**ACO1 1-aminocyclopropane-1-carboxylate oxidase 1, Oryza sativa**

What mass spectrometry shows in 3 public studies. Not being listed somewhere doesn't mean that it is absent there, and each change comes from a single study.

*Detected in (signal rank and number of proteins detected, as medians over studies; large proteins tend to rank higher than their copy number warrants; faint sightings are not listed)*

shoot (Oryza sativa with Rhizoctonia solani)  no. 2000 of 4300 (1 study)
shoot  no. 2500 of 4300 (1 study)
seedling  no. 2500 of 4200 (1 study)

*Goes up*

leaves of two-week-old hydroponically grown rice plants | 150 mM NaCl (12 h) vs untreated | 4.4-fold (n=3)